Plasmodium falciparum PF3D7_1475600 (Bromodomain protein, putative) [Q8IK82]

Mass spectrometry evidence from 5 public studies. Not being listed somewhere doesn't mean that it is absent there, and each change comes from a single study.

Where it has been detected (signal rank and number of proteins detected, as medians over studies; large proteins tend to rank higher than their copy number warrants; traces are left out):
gametocytes — no. 1500 of 4300 (1 study)
cultured cells — no. 1900 of 3800 (2 studies, 1200 to 2600)
cultured cells (Plasmodium falciparum with Homo sapiens) — no. 1600 of 2600 (1 study)
asexual blood stage (Plasmodium falciparum with Homo sapiens) — no. 2800 of 5900 (1 study)

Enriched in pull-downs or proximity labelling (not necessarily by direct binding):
GFP-trap pull-downs from nuclear extract of mixed-stage asexual Plasmodium falciparum 3D7 parasites | PHD2-GFP pull-down vs control beads | 4.4x (n=4)
GFP-trap pull-downs from nuclear extract of mixed-stage asexual Plasmodium falciparum 3D7 parasites | BDP1-GFP pull-down vs control beads | 11x (n=4)
GFP-trap pull-downs from nuclear extract of mixed-stage asexual Plasmodium falciparum 3D7 parasites | PF3D7_0306100-GFP pull-down vs control beads | 100x (n=4)
GFP-trap pull-downs from nuclear extract of mixed-stage asexual Plasmodium falciparum 3D7 parasites | PF3D7_1225200-GFP pull-down vs control beads | 17x (n=4); this study has 2 more such comparisons